Title: ITGAV Integrin subunit alpha V in Sus scrofa

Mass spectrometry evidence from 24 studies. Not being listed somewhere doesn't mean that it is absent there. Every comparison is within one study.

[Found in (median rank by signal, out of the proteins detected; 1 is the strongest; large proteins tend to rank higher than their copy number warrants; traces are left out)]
• anterior pituitary cells	#67 of 6400 (1 study)
• granulosa cells	#210 of 3700 (2 studies, 210 to 220)
• glomerulus	#250 of 1400 (1 study)
• artery	#790 of 2100 (1 study)
• pancreatic ductal organoids	#1900 of 8300 (1 study)
• proximal colon	#1200 of 3500 (1 study)
• endometrium	#1500 of 5100 (1 study)
• breast	#1100 of 2200 (1 study)
• small intestine submucosa	#850 of 1300 (1 study)
• caudate nucleus	#1700 of 5100 (1 study)
• heart left ventricle	#1500 of 3500 (1 study)
• fermented sausage (Sus scrofa with Lactococcus lactis)	#1100 of 1900 (1 study)
• right atrium	#1900 of 5200 (1 study)
• cerebral cortex	#1800 of 4600 (1 study)
• stomach fundus	#1300 of 2400 (1 study)
• left ventricle	#1900 of 5000 (1 study)
• left atrium	#2000 of 5200 (1 study)
• cecum	#1700 of 3500 (1 study)
• lung	#2300 of 6100 (1 study)
• right ventricle	#2100 of 5000 (1 study)
• IPEC-J2 cells	#1300 of 2000 (1 study)
• lung	#2100 of 4600 (1 study)
• kidney	#2000 of 3300 (1 study)
• longissimus dorsi muscle	#2500 of 5100 (1 study)
• lung upper lobe	#2000 of 2900 (1 study)
• lung lower lobe	#2100 of 3200 (1 study)
• stomach pylorus	#2100 of 3000 (1 study)
• pituitary gland	#3100 of 6400 (1 study)
• pancreas	#3300 of 6500 (2 studies, 3200 to 3500)
• liver	#3900 of 5600 (1 study)

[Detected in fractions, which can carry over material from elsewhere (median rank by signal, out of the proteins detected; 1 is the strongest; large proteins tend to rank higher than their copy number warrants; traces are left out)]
• gastric parietal cells, stimulation-associated vesicles	#160 of 2400 (1 study)
• gastric parietal cells, tubulovesicles	#160 of 2400 (1 study)

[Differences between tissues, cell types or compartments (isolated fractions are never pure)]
• jejunum vs proximal colon, in gastrointestinal mucus of adult pig: 1.6× lower (n=3)